== CELE_R05H5.3, protein-disulfide reductase in Caenorhabditis elegans ==

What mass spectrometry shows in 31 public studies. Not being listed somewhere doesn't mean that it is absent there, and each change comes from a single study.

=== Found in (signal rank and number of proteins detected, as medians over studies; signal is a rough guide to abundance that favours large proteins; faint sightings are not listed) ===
embryo [no. 110 of 1900 (1 study)]
whole organism [no. 530 of 3800 (7 studies, 110 to 980)]
whole animal [no. 590 of 4300 (5 studies, 170 to 2900)]
whole body [no. 660 of 3300 (8 studies, middle half 470 to 820)]
germline [no. 350 of 720 (1 study)]
larva [no. 770 of 3300 (1 study)]
whole worm [no. 540 of 1400 (1 study)]
gonad [no. 760 of 2500 (1 study)]
adult worm [no. 700 of 2100 (1 study)]
dauer larva [no. 870 of 3100 (1 study)]
intestine [no. 730 of 2100 (1 study)]
L4 larva [no. 1000 of 1700 (1 study)]
young adult [no. 1900 of 5200 (2 studies, 1200 to 2600)]

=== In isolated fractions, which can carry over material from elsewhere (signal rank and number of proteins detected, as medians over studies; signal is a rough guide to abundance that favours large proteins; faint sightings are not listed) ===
larva, soluble fraction [no. 100 of 790 (1 study)]
whole-animal lysate, soluble fraction [no. 380 of 4000 (1 study)]
whole animal, insoluble fraction [no. 890 of 3900 (1 study)]

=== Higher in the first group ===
soluble fraction of lysate from non-synchronized hsp-17 deletion Caenorhabditis elegans heated at 37 °C; added Sip1 vs no added chaperone: 1.6x (n=4)
whole 4-day-old adult Caenorhabditis elegans EG1285 unc-47p::GFP GABAergic reporter worms; 200 µg/mL silica nanoparticles vs water mock control: 2.1x (n=6)
1-day-old adult Caenorhabditis elegans wild-type worms; cisplatin (300 ug/ml, 6 h) vs untreated: 1.3x (n=4)

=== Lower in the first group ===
single whole adult Caenorhabditis elegans worms; adult day 5 vs adult day 1: 1.8x (n=11)

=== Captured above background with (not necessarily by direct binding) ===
GFP-Trap pull-downs from Caenorhabditis elegans; GCN-1 pull-down vs N2 control: quantified only in GCN-1 IP (n=3)

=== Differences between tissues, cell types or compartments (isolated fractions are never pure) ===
Caenorhabditis elegans; gonad vs intestine: 6.5x higher (n=3)

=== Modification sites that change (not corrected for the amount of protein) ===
K25 ubiquitination (diGly remnant on lysine) (Q21763): whole day-5 adult Caenorhabditis elegans worms; rpn-6 RNAi vs empty-vector RNAi: 1.8x higher (n=3)